# Mmp12 (Macrophage metalloelastase) in Mus musculus

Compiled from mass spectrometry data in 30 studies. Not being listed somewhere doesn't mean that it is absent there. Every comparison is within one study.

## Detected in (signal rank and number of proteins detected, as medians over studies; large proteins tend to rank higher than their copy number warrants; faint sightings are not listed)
• bone marrow-derived dendritic cells (Mus musculus with Murine coronavirus) — #600 of 2600 (1 study)
• bone marrow-derived macrophages — #1100 of 5100 (7 studies, 840 to 4000)
• gonadal white adipocytes — #1600 of 7600 (1 study)
• cultured microglia — #1600 of 7000 (1 study)
• pulmonary artery smooth muscle cells — #970 of 2200 (1 study)
• bone marrow-derived dendritic cells — #1100 of 2900 (2 studies, 510 to 1700)
• bone marrow-derived macrophages (Mus musculus with Mycobacterium avium) — #1400 of 2100 (1 study)
• reprogrammed hepatocytes — #2400 of 3800 (1 study)
• visceral adipose tissue — #4900 of 8700 (1 study)
• thoracic aorta — #5000 of 7900 (1 study)

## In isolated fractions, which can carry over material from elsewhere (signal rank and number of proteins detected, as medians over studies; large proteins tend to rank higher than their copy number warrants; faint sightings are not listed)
• bone marrow c-Kit+ cells, culture medium — #67 of 1000 (1 study)
• spleen macrophages, culture medium — #48 of 280 (1 study)
• bone marrow-derived macrophages, culture medium — #190 of 1200 (1 study)
• reprogrammed hepatocytes, culture medium — #310 of 1700 (1 study)
• liver, extracellular matrix — #430 of 2800 (1 study)
• gonadal white adipocytes, culture medium — #900 of 6900 (1 study)

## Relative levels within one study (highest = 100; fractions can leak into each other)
• cultured microglia 100, BV-2 cells 1

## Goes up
• high-fat diet vs regular chow diet, 3 months, in aorta of Ldlr-deficient mice: 2.6-fold (n=4)
• high-fat diet vs regular chow diet, 6 months, in aorta of Ldlr-deficient mice: 13-fold (n=4)
• methyl beta-cyclodextrin (6 h) vs vehicle, in membrane fraction of bone marrow cells from INR leukemic mice cultured ex vivo: 2-fold (n=3)
• methyl beta-cyclodextrin (24 h) vs vehicle, in membrane fraction of bone marrow cells from INR leukemic mice cultured ex vivo: 15-fold (n=3)
• Compound 27 Elovl1 inhibitor (5 days) vs vehicle, in cytoplasmic fraction of bone marrow cells from INR leukemic mice co-cultured with bone marrow endothelial cells: 8.1-fold (n=3)
• Compound 27 Elovl1 inhibitor (7 days) vs vehicle, in membrane fraction of bone marrow cells from INR leukemic mice co-cultured with bone marrow endothelial cells: 4.7-fold (n=3)
• LPS (6 h) vs untreated, in immortalised bone marrow-derived macrophages (iBMDM) from mice, control sgRNA: 2.2-fold (n=4)
• LPS (12 h) vs untreated, in immortalised bone marrow-derived macrophages (iBMDM) from mice, control sgRNA: 3-fold (n=4)
• Mycobacterium tuberculosis infection (MOI 5, 24 h) vs uninfected, in J774.2 mouse macrophage cells: 2.4-fold (n=3)
• Coxiella burnetii infection vs uninfected, in extracellular vesicles from J774 mouse macrophage cultures: 1.9-fold
• CDAHFD vs regular chow, in liver of mice: quantified only in CDAHFD (n=6)
• CCl4 vs olive oil control, in liver of male C57BL/6 mice: 4.1-fold (n=3)
• high-fat diet vs control diet, in visceral white adipose tissue of adult male C57BL/6 mice: quantified only in HFD (n=6)

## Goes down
• M1 polarisation vs M0, wild-type macrophages, in conditioned medium (secretome) of cultured wild-type mouse bone marrow-derived macrophages: 6-fold (n=4)
• LPS (10 ng/ml, 24 h) vs untreated, in bone marrow-derived macrophages differentiated in vitro with M-CSF from C57BL/6J mice: 4.3-fold (n=4)
• NPLC0393 vs no NPLC0393, both with CCl4, in liver of male C57BL/6 mice: 2.8-fold (n=3)
• Ba-EVs (periodontitis model) vs control EVs, in extracellular vesicles from mouse macrophage cultures: 5.1-fold (n=3)
• poly(I:C) (10 µg/ml, 24 h) vs untrained, in macrophages differentiated in culture from mouse Hoxb8 progenitors with M-CSF: 2.3-fold (n=4)